Homo sapiens Dehydrogenase/reductase SDR family member 7 (DHRS7) [Q9Y394] (entries 1 to 259 of 1036)

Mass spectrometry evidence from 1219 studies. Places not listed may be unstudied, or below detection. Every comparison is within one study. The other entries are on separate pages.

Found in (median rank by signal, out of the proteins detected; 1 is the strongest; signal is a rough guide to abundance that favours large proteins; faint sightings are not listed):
- COR-L24 cells	rank 200 of 8500 (1 study)
- prostate tumor xenograft	rank 90 of 1500 (1 study)
- VCaP cells	rank 330 of 6300 (2 studies, 230 to 440)
- LNCaP cells	rank 310 of 5000 (8 studies, middle half 190 to 470)
- temporal artery	rank 320 of 4200 (1 study)
- TT cells	rank 480 of 8100 (1 study)
- limbal epithelial stem cells	rank 340 of 4100 (1 study)
- bile duct	rank 400 of 4600 (1 study)
- prostate cancer cells	rank 510 of 7100 (3 studies, 190 to 1200)
- pelvis	rank 450 of 5400 (1 study)
- cultured adipocytes	rank 470 of 6000 (1 study)
- vertebra	rank 470 of 5700 (1 study)
- blood neutrophils	rank 370 of 3500 (10 studies, middle half 280 to 440)
- occipital artery	rank 420 of 4200 (1 study)
- N/TERT-1 keratinocytes	rank 570 of 6900 (1 study)
- iPSC-derived dopaminergic neurons	rank 650 of 8800 (1 study)
- vertebra bone marrow	rank 530 of 5400 (1 study)
- mural thrombus	rank 300 of 1700 (1 study)
- patient-derived tumoroids	rank 590 of 6600 (1 study)
- HEK293T cells (Homo sapiens with Severe acute respiratory syndrome coronavirus 2)	rank 530 of 5200 (1 study)
- exocrine pancreas	rank 560 of 5800 (2 studies, 520 to 610)
- mature monocyte-derived dendritic cells	rank 460 of 3800 (1 study)
- neutrophils	rank 420 of 3100 (4 studies, 310 to 1200)
- skin organoid epidermis	rank 650 of 7100 (1 study)
- prostate tumor orthograft (Homo sapiens with Mus musculus)	rank 450 of 3000 (1 study)
- IMR-90 cells	rank 740 of 7500 (1 study)
- adipose tissue mast cells	rank 470 of 3000 (1 study)
- KYSE-270 cells	rank 780 of 8300 (1 study)
- organotypic epidermis	rank 720 of 6700 (1 study)
- mature monocyte-derived dendritic cells (Homo sapiens with human herpesvirus 2)	rank 540 of 3800 (1 study)
- skin mast cells	rank 480 of 2900 (1 study)
- prostate cancer organoids	rank 760 of 7100 (1 study)
- monocyte-derived mature dendritic cells	rank 560 of 3900 (1 study)
- pelvis bone marrow	rank 670 of 5500 (1 study)
- olfactory mucosa	rank 520 of 3300 (1 study)
- jejunal enterocytes	rank 720 of 6200 (1 study)
- monocyte-derived mature dendritic cells (Homo sapiens with Human alphaherpesvirus 2)	rank 570 of 3900 (1 study)
- liver spheroids	rank 570 of 3700 (2 studies, 220 to 910)
- primary hepatocytes	rank 660 of 4900 (3 studies, 600 to 700)
- placenta barrier model	rank 790 of 7000 (1 study)
- mature monocyte-derived dendritic cells (Homo sapiens with human herpesvirus 1)	rank 580 of 3800 (1 study)
- medulloblastoma tumor	rank 880 of 8300 (1 study)
- LNCaP AI cells	rank 800 of 6700 (1 study)
- hepatocyte spheroids	rank 550 of 3200 (3 studies, 340 to 650)
- monocyte-derived mature dendritic cells (Homo sapiens with Human alphaherpesvirus 1)	rank 610 of 3900 (1 study)
- cultured breast cell line	rank 840 of 6900 (1 study)
- thoracic aorta	rank 830 of 6800 (1 study)
- OMM2.5 cells	rank 600 of 3400 (1 study)
- 451Lu cells	rank 660 of 4000 (1 study)
- colon goblet cells	rank 870 of 6800 (1 study)
- blood	rank 620 of 3400 (1 study)
- macrophages	rank 640 of 3600 (2 studies)
- HBLAK cells	rank 520 of 2400 (1 study)
- SU.86.86 cells	rank 970 of 7900 (1 study)
- MUTZ-3 cells	rank 710 of 4200 (1 study)
- skull bone marrow	rank 720 of 4300 (1 study)
- KM12C cells	rank 910 of 6800 (1 study)
- CD8+ CAR-T cells	rank 880 of 6400 (1 study)
- skin-derived mast cells	rank 720 of 4100 (1 study)
- iPSC-derived macrophages	rank 760 of 4500 (4 studies, 470 to 1100)
- intestinal organoid monolayers (Homo sapiens with microbial community)	rank 900 of 6300 (1 study)
- leukemic stem/progenitor cells	rank 1000 of 7800 (1 study)
- prostate	rank 570 of 2500 (4 studies, 59 to 1000)
- adrenal medulla	rank 560 of 2400 (1 study)
- thyroid gland	rank 720 of 4000 (3 studies, 720 to 730)
- liver	rank 790 of 4700 (21 studies, middle half 620 to 1000)
- H441 cells	rank 1000 of 7600 (3 studies, 770 to 1100)
- lung adenocarcinoma cells	rank 980 of 7100 (2 studies, 750 to 1200)
- muscle-tendon tissue	rank 640 of 3000 (1 study)
- lymphoma cell lines	rank 1100 of 9100 (1 study)
- peripheral blood AML blasts	rank 880 of 5500 (1 study)
- NCI-H23 cells	rank 920 of 6100 (2 studies, 600 to 1200)
- CD4+ CAR-T cells	rank 850 of 5100 (1 study)
- skull	rank 770 of 4200 (2 studies, 440 to 1100)
- jejunal mucosa	rank 960 of 6400 (1 study)
- iris	rank 640 of 2800 (1 study)
- Huh-7 Lunet cells	rank 630 of 2700 (1 study)
- peripheral blood mononuclear cells	rank 940 of 5900 (5 studies, 630 to 2100)
- OVCAR-3 cells	rank 1100 of 8700 (2 studies, 720 to 1500)
- gastric tumor tissue	rank 480 of 1500 (1 study)
- pancreatic islets	rank 840 of 4700 (3 studies, 620 to 1600)
- pancreatic β-like cell spheroids	rank 600 of 2400 (1 study)
- Hep3B2.1-7 cells	rank 1000 of 6600 (1 study)
- HFF-1 cells (Homo sapiens with Human betaherpesvirus 5)	rank 880 of 5100 (1 study)
- peripheral blood leukemia cells	rank 930 of 5600 (3 studies, 820 to 990)
- NCI-H2030 cells	rank 1000 of 6500 (2 studies, 890 to 1100)
- infrarenal aorta	rank 600 of 2300 (1 study)
- monocyte-derived macrophages	rank 780 of 3900 (10 studies, middle half 520 to 930)
- pericytes	rank 1000 of 6500 (1 study)
- gingival crevicular fluid (Homo sapiens with microbial community)	rank 620 of 2500 (1 study)
- induced hepatocytes	rank 960 of 5900 (1 study)
- iPSC-derived microglia	rank 870 of 4800 (4 studies, 460 to 1700)
- ABC-1 cells	rank 730 of 3300 (1 study)
- HepaRG cells	rank 600 of 2200 (3 studies, 580 to 720)
- hepatocytes	rank 760 of 3500 (7 studies, 600 to 1100)
- A-498 cells	rank 1100 of 7400 (1 study)
- KM12SM cells	rank 1100 of 6700 (1 study)
- head and neck squamous cell carcinoma tumor	rank 1200 of 9200 (1 study)
- mobilized peripheral blood CD34+ cells	rank 1200 of 8300 (1 study)
- hepatocyte-like cells	rank 740 of 3300 (1 study)
- OMM2.3 cells	rank 750 of 3300 (1 study)
- lung alveoli	rank 540 of 1700 (1 study)
- AML blasts	rank 1000 of 5800 (2 studies, 940 to 1100)
- bone marrow	rank 810 of 3800 (2 studies, 780 to 850)
- 1411H cells	rank 600 of 2100 (1 study)
- NCI-H660 cells	rank 1300 of 9500 (1 study)
- brainstem	rank 860 of 4000 (1 study)
- lung tumor	rank 930 of 4700 (5 studies, 760 to 1600)
- skeletal muscle fibers	rank 600 of 2000 (6 studies, 340 to 1300)
- medulloblastoma	rank 1200 of 7700 (2 studies, 850 to 1500)
- rectal cancer	rank 860 of 4000 (1 study)
- sputum	rank 690 of 2600 (1 study)
- PLB-985 cells	rank 1100 of 5900 (1 study)
- Huh7 cells (Homo sapiens with SARS coronavirus)	rank 1100 of 6500 (1 study)
- MKN45 cells	rank 680 of 2400 (1 study)
- epidermal keratinocytes	rank 750 of 2900 (3 studies, 650 to 1500)
- kidney organoids	rank 910 of 4200 (1 study)
- CD8+ T cell clones	rank 750 of 2800 (1 study)
- iPSC-derived midbrain dopaminergic neurons	rank 1200 of 6800 (2 studies, 990 to 1300)
- temporal cortex	rank 980 of 4800 (2 studies, 840 to 1100)
- Tig120 fibroblasts	rank 830 of 3500 (1 study)
- myospheres	rank 700 of 2500 (1 study)
- sperm	rank 950 of 4500 (6 studies, 77 to 1400)
- hepatic stellate cells	rank 1100 of 6400 (1 study)
- bronchial epithelial cells (Homo sapiens with Severe acute respiratory syndrome coronavirus 2)	rank 1000 of 5400 (1 study)
- DKFZ-BT66 cells	rank 1100 of 5700 (1 study)
- neuroepithelial stem cells	rank 820 of 3200 (1 study)
- PC-3 cells	rank 1100 of 5800 (10 studies, middle half 830 to 1300)
- differentiated neurons	rank 820 of 3200 (1 study)
- ileum	rank 870 of 3500 (1 study)
- monocytes (Homo sapiens with Zika virus)	rank 780 of 2800 (1 study)
- microglia	rank 1200 of 7200 (1 study)
- intermediate monocytes	rank 940 of 4100 (1 study)
- craniopharyngioma	rank 890 of 3600 (1 study)
- iPSC-derived neural cells	rank 1400 of 8300 (1 study)
- transplanted colon organoids	rank 1000 of 4700 (1 study)
- LX-2 cells	rank 1300 of 7300 (2 studies, 1000 to 1500)
- Huh1 cells	rank 1100 of 5900 (2 studies, 770 to 1500)
- bronchial epithelial cells (Homo sapiens with Severe acute respiratory syndrome-related coronavirus)	rank 1100 of 5400 (1 study)
- meningioma	rank 600 of 1600 (2 studies, 490 to 720)
- telencephalic organoids	rank 1200 of 5900 (1 study)
- glioblastoma cells	rank 1100 of 5000 (6 studies, 680 to 3700)
- AGS cells	rank 1100 of 5300 (3 studies, 1100 to 1800)
- adipocytes	rank 920 of 3700 (2 studies, 800 to 1000)
- pancreatic tumor epithelium	rank 850 of 3200 (1 study)
- pancreatic duct-like organoids	rank 1100 of 5200 (2 studies, 490 to 1700)
- subcutaneous adipose tissue	rank 960 of 3900 (3 studies, 730 to 1600)
- A549 cells (Homo sapiens with Influenza A virus)	rank 1300 of 7100 (4 studies, 1200 to 1900)
- JJN-3 cells	rank 1400 of 8400 (1 study)
- adrenal gland	rank 1200 of 6300 (3 studies, 660 to 1400)
- pancreatic neuroendocrine neoplasm	rank 1300 of 7000 (1 study)
- induced neurons	rank 1300 of 7000 (4 studies, 1000 to 1700)
- blood outgrowth endothelial cells	rank 1400 of 8300 (1 study)
- EBC-1 cells	rank 1300 of 7100 (1 study)
- OE19 cells	rank 880 of 3200 (1 study)
- low-density neutrophils	rank 880 of 3200 (1 study)
- SW1463 cells	rank 1400 of 8600 (1 study)
- colorectal adenoma	rank 1100 of 5200 (2 studies, 990 to 1300)
- Huh7 cells (Homo sapiens with Severe acute respiratory syndrome coronavirus 2)	rank 1400 of 7600 (1 study)
- OECM-1 cells	rank 1300 of 6700 (1 study)
- UPMD2 cells	rank 880 of 3200 (1 study)
- skeletal muscle	rank 730 of 2200 (15 studies, middle half 560 to 790)
- ovarian clear cell carcinoma cells	rank 1200 of 6100 (1 study)
- BE(2)-C cells	rank 1400 of 7400 (1 study)
- skin fibroblasts	rank 1000 of 4100 (8 studies, middle half 940 to 1900)
- LGG275 astrocytoma cells	rank 1200 of 5300 (1 study)
- kidney tubular epithelial cells	rank 1500 of 9200 (1 study)
- HMy2.C1R cells	rank 1400 of 7700 (1 study)
- SNU-423 cells	rank 1300 of 6600 (1 study)
- SH-SY5Y cells	rank 1400 of 7300 (14 studies, middle half 1200 to 1600)
- olfactory bulb	rank 930 of 3300 (1 study)
- RERF-LC-KJ cells	rank 920 of 3300 (1 study)
- epithelium overlying fibroblastic foci	rank 810 of 2500 (1 study)
- HL-60 cells	rank 1200 of 5700 (3 studies, 1200 to 2700)
- BT-474 cells	rank 1300 of 6100 (3 studies, 940 to 3500)
- CD4+ T cells	rank 1400 of 7700 (3 studies, 1100 to 1700)
- exocrine pancreas parenchyma	rank 810 of 2500 (1 study)
- 3D bone model	rank 940 of 3300 (1 study)
- astrocytes (Homo sapiens with Severe acute respiratory syndrome coronavirus 2)	rank 1200 of 5600 (1 study)
- iPSC-derived cortical neurons	rank 1200 of 5500 (2 studies, 770 to 1700)
- colorectal tumor	rank 1100 of 4000 (5 studies, 910 to 1600)
- DLD-1 cells	rank 1300 of 6600 (5 studies, 1100 to 2400)
- HGEK-16 gingival keratinocytes (Homo sapiens with Aggregatibacter actinomycetemcomitans)	rank 960 of 3300 (1 study)
- kidney	rank 1000 of 3900 (5 studies, 800 to 1100)
- hepatic progenitor cells	rank 970 of 3400 (1 study)
- HGEK-16 gingival keratinocytes (Homo sapiens with Aggregatibacter aphrophilus)	rank 960 of 3300 (1 study)
- CuFi-5 cells	rank 1000 of 3700 (1 study)
- astrocytes (Homo sapiens with Human immunodeficiency virus 1 with Severe acute respiratory syndrome coronavirus 2)	rank 1300 of 5600 (1 study)
- proximal tubular epithelial cells	rank 1300 of 6400 (1 study)
- teratoma	rank 990 of 3400 (1 study)
- CD4+CCR6+ T cells	rank 1200 of 5000 (1 study)
- iPSC-derived endothelial cells	rank 1400 of 6700 (1 study)
- pleura	rank 1300 of 5500 (1 study)
- Huh7 cells	rank 1400 of 7000 (12 studies, middle half 1100 to 1700)
- breast tumor	rank 1100 of 4100 (7 studies, 410 to 1300)
- pancreas	rank 1000 of 3600 (6 studies, 470 to 1300)
- patient-derived glioblastoma cells	rank 1100 of 4100 (1 study)
- SK-N-BE(2) cells	rank 1400 of 6600 (2 studies, 1100 to 1700)
- carotid atherosclerotic plaque	rank 940 of 3000 (2 studies, 900 to 970)
- astrocytes	rank 1200 of 4800 (2 studies, 950 to 1400)
- thyroid	rank 780 of 2100 (2 studies, 620 to 930)
- ovarian tumor	rank 1500 of 7300 (3 studies, 1400 to 2200)
- keratinocytes	rank 1100 of 4000 (5 studies, 750 to 2200)
- skin dermal-epidermal junction	rank 520 of 920 (1 study)
- bone marrow plasma cells	rank 1200 of 4900 (2 studies, 1100 to 1300)
- Huh7 cells (Homo sapiens with MERS coronavirus)	rank 1400 of 6900 (1 study)
- liver metastasis	rank 1400 of 7000 (1 study)
- peripheral blood leukocytes	rank 1100 of 4100 (1 study)
- cytotrophoblast progenitor cells	rank 940 of 2900 (1 study)
- meninges	rank 920 of 2800 (2 studies, 650 to 1200)
- A549 cells (Homo sapiens with Influenza B virus)	rank 1300 of 5300 (1 study)
- iPSC-derived midbrain progenitor cells	rank 1400 of 6700 (1 study)
- OVCAR-8 cells	rank 1400 of 6300 (2 studies, 330 to 2500)
- A549 cells	rank 1400 of 6300 (28 studies, middle half 1100 to 2300)
- chronic lymphocytic leukemia cells	rank 1100 of 3800 (3 studies, 890 to 1700)
- iPSC-derived astrocytes	rank 1400 of 6800 (4 studies, 690 to 2300)
- lung	rank 1000 of 3400 (9 studies, middle half 820 to 1100)
- substantia nigra	rank 1200 of 4800 (3 studies, 1000 to 2000)
- dermal fibroblasts	rank 1300 of 5300 (10 studies, middle half 1100 to 2000)
- cancer-associated fibroblasts	rank 1500 of 6700 (2 studies, 740 to 2200)
- MCF10A cells	rank 1400 of 6000 (8 studies, middle half 1200 to 1700)
- RH36 cells	rank 1200 of 4300 (1 study)
- hTERT-BJ-5ta fibroblasts	rank 860 of 2300 (1 study)
- T cells	rank 1100 of 4000 (7 studies, 580 to 1900)
- iPSC-derived astrocytes (Homo sapiens with JC polyomavirus)	rank 1600 of 7600 (1 study)
- articular chondrocytes	rank 1500 of 7200 (1 study)
- mesenchymal stem cells	rank 1300 of 5100 (4 studies, 990 to 3900)
- sonicate fluid	rank 950 of 2700 (1 study)
- esophagus	rank 1400 of 5800 (3 studies, 850 to 1400)
- MRC-5 cells (Homo sapiens with Simian adenovirus Y25 with Severe acute respiratory syndrome coronavirus 2)	rank 1400 of 5900 (1 study)
- bile	rank 820 of 2000 (2 studies, 490 to 1200)
- WM239A cells	rank 1500 of 7200 (1 study)
- glomeruli	rank 1100 of 4000 (2 studies, 1100 to 1200)
- THP-1 macrophages (Homo sapiens with Vaccinia virus)	rank 1500 of 7200 (1 study)
- ovary	rank 1100 of 3600 (2 studies)
- pancreatic tumor	rank 1300 of 5100 (4 studies, 960 to 1800)
- mature scar	rank 690 of 1400 (1 study)
- bone marrow mesenchymal stromal cells	rank 1300 of 4800 (2 studies, 950 to 1600)
- pericytes (Homo sapiens with Human immunodeficiency virus 1 with Severe acute respiratory syndrome coronavirus 2)	rank 1500 of 6500 (1 study)
- aortic valve	rank 1100 of 3800 (1 study)
- HFFF-TERT fibroblasts (Homo sapiens with human cytomegalovirus)	rank 1400 of 5800 (1 study)
- DKFZ-BT40 cells	rank 1400 of 5600 (1 study)
- oral squamous cell carcinoma	rank 1200 of 4600 (1 study)
- bronchial epithelial cells	rank 1100 of 3600 (2 studies, 1000 to 1200)
- midbrain organoids	rank 1500 of 6300 (1 study)
- UPMM3 cells	rank 1100 of 3200 (1 study)
- cerebellum	rank 1100 of 3500 (4 studies, 750 to 2000)
- monocytes	rank 1000 of 2900 (4 studies, 670 to 2000)
- platelets	rank 1100 of 3300 (6 studies, 810 to 1800)
- SCaBER cells	rank 1400 of 5400 (1 study)
- neural progenitor cells	rank 1500 of 6500 (4 studies, 810 to 3700)
- pancreatic cancer cell lines	rank 1100 of 3500 (1 study)
- synovial fibroblasts	rank 1500 of 6000 (1 study)
- soleus muscle	rank 1300 of 4700 (2 studies, 660 to 1900)
- colon	rank 1200 of 4400 (7 studies, 890 to 2900)
- LPS141 cells	rank 1700 of 8200 (1 study)
- type 2 skeletal muscle fibers	rank 820 of 1900 (1 study)
- intestinal epithelial cell monolayers	rank 1400 of 5500 (1 study)
- gingival fibroblasts (Homo sapiens with Human alphaherpesvirus 1)	rank 1400 of 5200 (1 study)